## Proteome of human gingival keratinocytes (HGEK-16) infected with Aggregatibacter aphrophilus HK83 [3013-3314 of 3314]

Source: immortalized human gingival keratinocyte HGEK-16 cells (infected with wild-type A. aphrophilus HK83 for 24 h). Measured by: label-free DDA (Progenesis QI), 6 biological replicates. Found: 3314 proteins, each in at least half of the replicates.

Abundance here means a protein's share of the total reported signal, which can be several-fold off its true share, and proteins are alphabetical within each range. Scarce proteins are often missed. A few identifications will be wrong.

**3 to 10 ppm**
Gene	Name	Matched species
ACT75_00630	Flavodoxin	Aggregatibacter aphrophilus
ACT75_01070	DUF4198 domain-containing protein	Aggregatibacter aphrophilus
ACT75_01210	Dihydrolipoyl dehydrogenase	Aggregatibacter aphrophilus
ACT75_03625	UPF0234 protein ACT75_03625	Aggregatibacter aphrophilus
ACT75_04695	Uncharacterized protein	Aggregatibacter aphrophilus
ACT75_05940	Amino acid ABC transporter substrate-binding protein	Aggregatibacter aphrophilus
ACT75_07840	3-oxoacyl-ACP synthase	Aggregatibacter aphrophilus
ACT75_10240	Thioredoxin reductase	Aggregatibacter aphrophilus
ACT75_10675	PTS glucose transporter subunit IIA	Aggregatibacter aphrophilus
ACY1	Aminoacylase-1	Homo sapiens
ADJ80_00620	ABC transporter substrate-binding protein	Aggregatibacter aphrophilus
ADJ80_02945	Putrescine-binding periplasmic protein	Aggregatibacter aphrophilus
ADJ80_04820	Superoxide dismutase	Aggregatibacter aphrophilus
ADJ80_06530	UPF0319 protein ADJ80_06530	Aggregatibacter aphrophilus
ADJ80_09235	Malate oxidoreductase	Aggregatibacter aphrophilus
ADJ80_09645	Protease	Aggregatibacter aphrophilus
ADJ80_10255	Sugar ABC transporter substrate-binding protein	Aggregatibacter aphrophilus
AP1G2	AP-1 complex subunit gamma-like 2	Homo sapiens
ARFGEF2	Brefeldin A-inhibited guanine nucleotide-exchange protein 2	Homo sapiens
ARG1	Arginase-1	Homo sapiens
ARMC6	Armadillo repeat-containing protein 6	Homo sapiens
BAZ1B	Tyrosine-protein kinase BAZ1B	Homo sapiens
BCL2L12	Bcl-2-like protein 12	Homo sapiens
BCR	Breakpoint cluster region protein	Homo sapiens
C11orf54	Ester hydrolase C11orf54	Homo sapiens
C12orf29	Uncharacterized protein C12orf29	Homo sapiens
C5orf22	UPF0489 protein C5orf22	Homo sapiens
CBS	Cystathionine beta-synthase	Homo sapiens
CCDC22	Coiled-coil domain-containing protein 22	Homo sapiens
CCDC9	Coiled-coil domain-containing protein 9	Homo sapiens
CCNB1	G2/mitotic-specific cyclin-B1	Homo sapiens
CDC20	Cell division cycle protein 20 homolog	Homo sapiens
CDC73	Parafibromin	Homo sapiens
CDKN2AIP	CDKN2A-interacting protein	Homo sapiens
CHTF8	Chromosome transmission fidelity protein 8 homolog isoform 2	Homo sapiens
COL4A3BP	Collagen type IV alpha-3-binding protein	Homo sapiens
CPSF4	Cleavage and polyadenylation specificity factor subunit 4	Homo sapiens
CRTAP	Cartilage-associated protein	Homo sapiens
CTPS2	CTP synthase 2	Homo sapiens
CTTNBP2NL	CTTNBP2 N-terminal-like protein	Homo sapiens
CUL4A	Cullin-4A	Homo sapiens
CUX1	Protein CASP	Homo sapiens
CYB5R2	NADH-cytochrome b5 reductase 2	Homo sapiens
DAG1	Dystroglycan 1	Homo sapiens
DDX19B	ATP-dependent RNA helicase DDX19B	Homo sapiens
DHX38	Pre-mRNA-splicing factor ATP-dependent RNA helicase PRP16	Homo sapiens
DIAPH3	Protein diaphanous homolog 3	Homo sapiens
DUS2	tRNA-dihydrouridine(20) synthase	Homo sapiens
DYSF	Dysferlin	Homo sapiens
EFL1	Elongation factor-like GTPase 1	Homo sapiens
EI24	Etoposide-induced protein 2.4 homolog	Homo sapiens
EMC3	ER membrane protein complex subunit 3	Homo sapiens
EPN2	Epsin-2	Homo sapiens
fabG	3-ketoacyl-ACP reductase	Aggregatibacter aphrophilus
FAM169A	Soluble lamin-associated protein of 75 kDa	Homo sapiens
FAM83B	Protein FAM83B	Homo sapiens
frr	Ribosome-recycling factor	Aggregatibacter aphrophilus
GABARAPL2/GABARAPL1	Gamma-aminobutyric acid receptor-associated protein-like 2	Homo sapiens
GBF1	Golgi-specific brefeldin A-resistance guanine nucleotide exchange factor 1	Homo sapiens
gmhA	Phosphoheptose isomerase	Aggregatibacter aphrophilus
GOLGA5	Golgin subfamily A member 5	Homo sapiens
GPALPP1	GPALPP motifs-containing protein 1	Homo sapiens
grpE	Protein GrpE	Aggregatibacter aphrophilus
HELZ2	3'-5' exoribonuclease HELZ2	Homo sapiens
HK2	Hexokinase-2	Homo sapiens
ihfA	Integration host factor subunit alpha	Aggregatibacter aphrophilus
ihfB	Integration host factor subunit beta	Aggregatibacter aphrophilus
ISYNA1	Inositol-3-phosphate synthase 1	Homo sapiens
KIAA1671	Uncharacterized protein KIAA1671	Homo sapiens
KIF1C	Kinesin-like protein KIF1C	Homo sapiens
KRT78	Keratin, type II cytoskeletal 78	Homo sapiens
LCLAT1	Lysocardiolipin acyltransferase 1	Homo sapiens
LMO7	LIM domain only protein 7	Homo sapiens
LPCAT1	Lysophosphatidylcholine acyltransferase 1	Homo sapiens
MAP4K4	Mitogen-activated protein kinase kinase kinase kinase 4	Homo sapiens
MARK3	MAP/microtubule affinity-regulating kinase 3	Homo sapiens
MDC1	Mediator of DNA damage checkpoint protein 1	Homo sapiens
MIA2	Melanoma inhibitory activity protein 2	Homo sapiens
MICAL3	[F-actin]-monooxygenase MICAL3	Homo sapiens
MISP	Mitotic interactor and substrate of PLK1	Homo sapiens
MRPS28	28S ribosomal protein S28, mitochondrial	Homo sapiens
MTA1	Metastasis-associated protein MTA1	Homo sapiens
MX2	Interferon-induced GTP-binding protein Mx2	Homo sapiens
NAA25	N-alpha-acetyltransferase 25, NatB auxiliary subunit	Homo sapiens
NBN	Nibrin	Homo sapiens
NCEH1	Neutral cholesterol ester hydrolase 1	Homo sapiens
NDE1	Nuclear distribution protein nudE homolog 1	Homo sapiens
NEDD1	Protein NEDD1	Homo sapiens
NEMF	Ribosome quality control complex subunit NEMF	Homo sapiens
NFKB1	Nuclear factor NF-kappa-B p105 subunit	Homo sapiens
nrdB_2	Ribonucleoside-diphosphate reductase 1 subunit beta	Aggregatibacter aphrophilus
nusA	Transcription termination/antitermination protein NusA	Aggregatibacter aphrophilus
OSBPL9	Oxysterol-binding protein-related protein 9	Homo sapiens
OTUD4	OTU domain-containing protein 4	Homo sapiens
PACS1	Phosphofurin acidic cluster sorting protein 1	Homo sapiens
PALM2-AKAP2	PALM2-AKAP2 readthrough	Homo sapiens
PANK4	4'-phosphopantetheine phosphatase	Homo sapiens
PANX1	Pannexin-1	Homo sapiens
PARP4	Protein mono-ADP-ribosyltransferase PARP4	Homo sapiens
PELP1	Proline-, glutamic acid- and leucine-rich protein 1	Homo sapiens
PEX13	Peroxisomal membrane protein PEX13	Homo sapiens
pgi	Glucose-6-phosphate isomerase	Aggregatibacter aphrophilus
PIP4K2B	Phosphatidylinositol 5-phosphate 4-kinase type-2 beta	Homo sapiens
PLS1	Plastin-1	Homo sapiens
PM20D2	Xaa-Arg dipeptidase	Homo sapiens
POLD2	DNA polymerase delta subunit 2	Homo sapiens
POLR2G	DNA-directed RNA polymerase II subunit RPB7	Homo sapiens
POP1	Ribonucleases P/MRP protein subunit POP1	Homo sapiens
PPHLN1	Periphilin-1	Homo sapiens
PPP1R8	Nuclear inhibitor of protein phosphatase 1	Homo sapiens
PSMG2	Proteasome assembly chaperone 2	Homo sapiens
QRICH1	Transcriptional regulator QRICH1	Homo sapiens
RAB12	Ras-related protein Rab-12	Homo sapiens
RAB29	Ras-related protein Rab-7L1	Homo sapiens
RABGEF1	Rab5 GDP/GTP exchange factor	Homo sapiens
RAC2	Ras-related C3 botulinum toxin substrate 2	Homo sapiens
RBM15	RNA-binding protein 15	Homo sapiens
RBM34	RNA-binding protein 34	Homo sapiens
RDH13	Retinol dehydrogenase 13	Homo sapiens
RELA	Transcription factor p65	Homo sapiens
rfaD	ADP-L-glycero-D-manno-heptose-6-epimerase	Aggregatibacter aphrophilus
RICTOR	Rapamycin-insensitive companion of mTOR	Homo sapiens
RING1	E3 ubiquitin-protein ligase RING1	Homo sapiens
RIOX1	Ribosomal oxygenase 1	Homo sapiens
RNF40	E3 ubiquitin-protein ligase BRE1B	Homo sapiens
rplD	50S ribosomal protein L4	Aggregatibacter aphrophilus
rplI	50S ribosomal protein L9	Aggregatibacter aphrophilus
rplX	50S ribosomal protein L24	Aggregatibacter aphrophilus
rpmF	50S ribosomal protein L32	Aggregatibacter aphrophilus
rpoA	DNA-directed RNA polymerase subunit alpha	Aggregatibacter aphrophilus
rpoB	DNA-directed RNA polymerase subunit beta	Aggregatibacter aphrophilus
rpoC	DNA-directed RNA polymerase subunit beta'	Aggregatibacter aphrophilus
rpsI	30S ribosomal protein S9	Aggregatibacter aphrophilus
RRP12	RRP12-like protein	Homo sapiens
RRP8	Ribosomal RNA-processing protein 8	Homo sapiens
RSF1	Remodeling and spacing factor 1	Homo sapiens
RTL9/PLEC	Retrotransposon Gag-like protein 9	Homo sapiens
RTN4IP1	NAD(P)H oxidoreductase RTN4IP1, mitochondrial	Homo sapiens
SBSN	Suprabasin	Homo sapiens
SCC1398_0208810	Uncharacterized protein	Aggregatibacter aphrophilus
SDE2	Splicing regulator SDE2	Homo sapiens
SH3PXD2A	SH3 and PX domain-containing protein 2A	Homo sapiens
SIN3A	Paired amphipathic helix protein Sin3a	Homo sapiens
SLC39A14	Metal cation symporter ZIP14	Homo sapiens
SLC7A6	Y+L amino acid transporter 2	Homo sapiens
SMARCA4	Transcription activator BRG1	Homo sapiens
SMC1B	Structural maintenance of chromosomes protein 1B	Homo sapiens
SNX9	Sorting nexin-9	Homo sapiens
SPATA5	ATPase family protein 2 homolog	Homo sapiens
STK39	STE20/SPS1-related proline-alanine-rich protein kinase	Homo sapiens
STRN4	Striatin-4	Homo sapiens
TACO1	Translational activator of cytochrome c oxidase 1	Homo sapiens
TARBP2	RISC-loading complex subunit TARBP2	Homo sapiens
TBC1D10B	TBC1 domain family member 10B	Homo sapiens
TERF2IP	Telomeric repeat-binding factor 2-interacting protein 1	Homo sapiens
TGM1	Protein-glutamine gamma-glutamyltransferase K	Homo sapiens
THOC2	THO complex subunit 2	Homo sapiens
tig	Trigger factor	Aggregatibacter aphrophilus
TRADD	Tumor necrosis factor receptor type 1-associated DEATH domain protein	Homo sapiens
TRIM22	E3 ubiquitin-protein ligase TRIM22	Homo sapiens
TUBGCP2	Gamma-tubulin complex component 2	Homo sapiens
TUT7	Terminal uridylyltransferase 7	Homo sapiens
UBE2Z	Ubiquitin-conjugating enzyme E2 Z	Homo sapiens
upp	Uracil phosphoribosyltransferase	Aggregatibacter aphrophilus
UTP14A	U3 small nucleolar RNA-associated protein 14 homolog A	Homo sapiens
UTRN	Utrophin	Aggregatibacter aphrophilus
VPS33A	Vacuolar protein sorting-associated protein 33A	Homo sapiens
WASH2P/WASH3P	WAS protein family homolog 2	Homo sapiens
WBP11	WW domain-binding protein 11	Homo sapiens
zapB	Cell division protein ZapB	Aggregatibacter aphrophilus

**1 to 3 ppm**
Gene	Protein	Matched species
aceF	Acetyltransferase component of pyruvate dehydrogenase complex	Aggregatibacter aphrophilus
ACT75_01945	DUF7689 domain-containing protein	Aggregatibacter aphrophilus
ACT75_02640	ABC transporter substrate-binding protein	Aggregatibacter aphrophilus
ACT75_03835	Uridine phosphorylase	Aggregatibacter aphrophilus
ACT75_04275	Rod shape-determining protein MreB	Aggregatibacter aphrophilus
ACT75_05105	Universal stress protein	Aggregatibacter aphrophilus
ACT75_05245	Iron ABC transporter substrate-binding protein	Aggregatibacter aphrophilus
ACT75_07820	Sugar ABC transporter substrate-binding protein	Aggregatibacter aphrophilus
ACT75_08350	DUF413 family protein	Aggregatibacter aphrophilus
ACT75_09455	Excinuclease ABC subunit A	Aggregatibacter aphrophilus
ACT75_10335	Glycine zipper 2TM domain-containing protein	Aggregatibacter aphrophilus
ADJ80_03085	6-phosphogluconate dehydrogenase, decarboxylating	Aggregatibacter aphrophilus
ADJ80_05095	Purine nucleoside phosphoramidase	Aggregatibacter aphrophilus
ADJ80_09165	2-hydroxy-6-oxo-6-phenylhexa-2,4-dienoate hydrolase	Aggregatibacter aphrophilus
ALDH6A1	Methylmalonate-semialdehyde/malonate-semialdehyde dehydrogenase [acylating], mitochondrial	Homo sapiens
ANK3	Ankyrin-3	Homo sapiens
asnS	Asparagine--tRNA ligase	Aggregatibacter aphrophilus
ATAD3C	ATPase family AAA domain-containing protein 3C	Homo sapiens
atpA	ATP synthase subunit alpha	Aggregatibacter aphrophilus
atpF	ATP synthase subunit b	Aggregatibacter aphrophilus
AZGP1	Zinc-alpha-2-glycoprotein	Homo sapiens
CAND2	Cullin-associated NEDD8-dissociated protein 2	Homo sapiens
CAP2	Adenylyl cyclase-associated protein 2	Homo sapiens
CARMIL1	F-actin-uncapping protein LRRC16A	Homo sapiens
CCDC59	Thyroid transcription factor 1-associated protein 26	Homo sapiens
CCNDBP1/MYH15	Cyclin-D1-binding protein 1	Homo sapiens
CHTF18	Chromosome transmission fidelity protein 18 homolog	Homo sapiens
clpX	ATP-dependent Clp protease ATP-binding subunit ClpX	Aggregatibacter aphrophilus
DDX58	Probable ATP-dependent RNA helicase DDX58	Homo sapiens
dksA	RNA polymerase-binding transcription factor DksA	Aggregatibacter aphrophilus
DMAC2	Distal membrane-arm assembly complex protein 2	Homo sapiens
ESF1	ESF1 homolog	Homo sapiens
fabI	Enoyl-[acyl-carrier-protein] reductase	Aggregatibacter aphrophilus
FAT2	Protocadherin Fat 2	Homo sapiens
FGD4	FYVE, RhoGEF and PH domain-containing protein 4	Homo sapiens
FNBP1L	Formin-binding protein 1-like	Homo sapiens
fumC	Fumarate hydratase class II	Aggregatibacter aphrophilus
GGA3	ADP-ribosylation factor-binding protein GGA3	Homo sapiens
GIT1	ARF GTPase-activating protein GIT1	Homo sapiens
glyA	Serine hydroxymethyltransferase	Aggregatibacter aphrophilus
guaB	Inosine-5'-monophosphate dehydrogenase	Aggregatibacter aphrophilus
htpG	Chaperone protein HtpG	Aggregatibacter aphrophilus
ITPRID2	Protein ITPRID2	Homo sapiens
IVL	Involucrin	Homo sapiens
JCHAIN	Immunoglobulin J chain	Homo sapiens
LIG1	DNA ligase 1	Homo sapiens
M0R1B8	Uncharacterized protein	Homo sapiens
MAX	Protein max	Homo sapiens
metQ	Lipoprotein	Aggregatibacter aphrophilus
MRPL39	Large ribosomal subunit protein mL39	Homo sapiens
MRPL51	Large ribosomal subunit protein mL51	Homo sapiens
NT5C	5'(3')-deoxyribonucleotidase, cytosolic type	Homo sapiens
NUSAP1	Nucleolar and spindle-associated protein 1	Homo sapiens
OTUD7A/OTUD7B	OTU domain-containing protein 7A	Homo sapiens
pdxY	Pyridoxal kinase PdxY	Aggregatibacter aphrophilus
PHF6	PHD finger protein 6	Homo sapiens
PIGR	Polymeric immunoglobulin receptor	Homo sapiens
PLXNA2	Plexin-A2	Homo sapiens
pnp	Polyribonucleotide nucleotidyltransferase	Aggregatibacter aphrophilus
PRORP	Mitochondrial ribonuclease P catalytic subunit	Homo sapiens
PTK2B	Protein-tyrosine kinase 2-beta	Homo sapiens
RBM19	Probable RNA-binding protein 19	Homo sapiens
RFC1	Replication factor C subunit 1	Homo sapiens
ribH	6,7-dimethyl-8-ribityllumazine synthase	Aggregatibacter aphrophilus
RILPL1	RILP-like protein 1	Homo sapiens
RO04_02570	30S ribosomal protein S1	Aggregatibacter aphrophilus
rpmC	50S ribosomal protein L29	Aggregatibacter aphrophilus
SC1083_1513	Putrescine-binding periplasmic protein	Aggregatibacter aphrophilus
SCC1398_0201920	Antibiotic biosynthesis monooxygenase	Aggregatibacter aphrophilus
SCC1398_0202140	Partition protein	Aggregatibacter aphrophilus
SCC1398_0203215	Peptidyl-prolyl cis-trans isomerase	Aggregatibacter aphrophilus
SCC1398_0203345	Transketolase	Aggregatibacter aphrophilus
SCC1398_0204005	Competence protein ComEA	Aggregatibacter aphrophilus
SCC1398_0207740	Phosphoenolpyruvate-protein phosphotransferase	Aggregatibacter aphrophilus
SCC1398_0209030	Inositol-1-monophosphatase	Aggregatibacter aphrophilus
secA	Protein translocase subunit SecA	Aggregatibacter aphrophilus
SEMG2	Semenogelin-2	Homo sapiens
SERPINB9	Serpin B9	Homo sapiens
SLC25A10	Mitochondrial dicarboxylate carrier	Homo sapiens
SMCHD1	Structural maintenance of chromosomes flexible hinge domain-containing protein 1	Homo sapiens
TACC2	Transforming acidic coiled-coil-containing protein 2	Homo sapiens
tal	Transaldolase	Aggregatibacter aphrophilus
TANC1	Protein TANC1	Homo sapiens
trxA	Thioredoxin	Aggregatibacter aphrophilus
ZMYM2	Zinc finger MYM-type protein 2	Homo sapiens

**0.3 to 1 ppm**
Gene	Description	Matched species
aceE	Pyruvate dehydrogenase E1 component	Aggregatibacter aphrophilus
ACT75_01775	DUF1043 domain-containing protein	Aggregatibacter aphrophilus
ACT75_01900	Redoxin family protein	Aggregatibacter aphrophilus
ACT75_03515	Uncharacterized protein	Aggregatibacter aphrophilus
ACT75_06485	Metallophosphatase	Aggregatibacter aphrophilus
ACT75_08510	Alpha-D-phosphohexomutase	Aggregatibacter aphrophilus
ADJ80_10415	Bifunctional protein PutA	Aggregatibacter aphrophilus
ANK2	Ankyrin-2	Homo sapiens
bamA	Outer membrane protein assembly factor BamA	Aggregatibacter aphrophilus
CF65_01827	Iron(III) ABC transporter, periplasmic bindingprotein, putative	Aggregatibacter aphrophilus
dapD	2,3,4,5-tetrahydropyridine-2,6-dicarboxylate N-succinyltransferase	Aggregatibacter aphrophilus
def	Peptide deformylase	Aggregatibacter aphrophilus
glmM	Phosphoglucosamine mutase	Aggregatibacter aphrophilus
HARS2	Histidine--tRNA ligase, mitochondrial	Homo sapiens
hfq	RNA-binding protein Hfq	Aggregatibacter aphrophilus
ilvC	Ketol-acid reductoisomerase (NADP(+))	Aggregatibacter aphrophilus
infB	Translation initiation factor IF-2	Aggregatibacter aphrophilus
KRT80	Keratin, type II cytoskeletal 80	Homo sapiens
luxS	S-ribosylhomocysteine lyase	Aggregatibacter aphrophilus
POLD1	DNA polymerase delta catalytic subunit	Homo sapiens
ppa	Inorganic pyrophosphatase	Aggregatibacter aphrophilus
rpsN	30S ribosomal protein S14	Aggregatibacter aphrophilus
RRP7A	Ribosomal RNA-processing protein 7 homolog A	Homo sapiens
SC1083_1037	Gamma-glutamyltransferase	Aggregatibacter aphrophilus
SCC1398_0205570	TonB-dependent receptor	Aggregatibacter aphrophilus
SCC1398_0207750	Oligopeptidase A	Aggregatibacter aphrophilus

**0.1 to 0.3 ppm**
Symbol	Description	Matched species
ACT75_04995	Alpha/beta hydrolase	Aggregatibacter aphrophilus
ACT75_06745	Porin family protein	Aggregatibacter aphrophilus
ACT75_07520	Poly-beta-1,6-N-acetyl-D-glucosamine N-deacetylase PgaB	Aggregatibacter aphrophilus
ACT75_08345	Thiol:disulfide interchange protein	Aggregatibacter aphrophilus
atpH	ATP synthase subunit delta	Aggregatibacter aphrophilus
CF65_02219	ABC transporter, periplasmic substrate-bindingprotein, putative	Aggregatibacter aphrophilus
cysK	Cysteine synthase	Aggregatibacter aphrophilus
murA	UDP-N-acetylglucosamine 1-carboxyvinyltransferase	Aggregatibacter aphrophilus
MYL1	Myosin light chain 1/3, skeletal muscle isoform	Homo sapiens
rpoZ	DNA-directed RNA polymerase subunit omega	Aggregatibacter aphrophilus
S100A7A	Protein S100-A7A	Homo sapiens
SC1083_1179	Nucleoid-associated protein SC1083_1179	Aggregatibacter aphrophilus
SCC1398_0206815	Glutathione S-transferase	Aggregatibacter aphrophilus
SCC1398_0208945	Glutaredoxin	Aggregatibacter aphrophilus

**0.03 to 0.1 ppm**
Gene	Name
ACT75_05910	UPF0250 protein ACT75_05910
ACT75_09250	Lactate dehydrogenase
hslU	ATP-dependent protease ATPase subunit HslU
lpoA	Penicillin-binding protein activator LpoA
metE	5-methyltetrahydropteroyltriglutamate--homocysteine methyltransferase
psd	Phosphatidylserine decarboxylase proenzyme

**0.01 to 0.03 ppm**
Gene	Protein name
ACT75_01850	NADH dehydrogenase